# CTHT_0066330 Structural maintenance of chromosomes protein in Chaetomium thermophilum

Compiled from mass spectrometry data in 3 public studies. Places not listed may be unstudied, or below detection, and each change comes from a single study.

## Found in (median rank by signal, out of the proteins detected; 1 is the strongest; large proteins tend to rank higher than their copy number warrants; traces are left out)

mycelium  no. 900 of 3700 (1 study)
cultured cells  no. 2100 of 5000 (1 study)

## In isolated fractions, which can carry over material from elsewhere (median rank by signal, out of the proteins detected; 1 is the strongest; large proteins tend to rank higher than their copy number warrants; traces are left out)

cultured cells, high-molecular-weight SEC fractions  no. 460 of 3000 (1 study)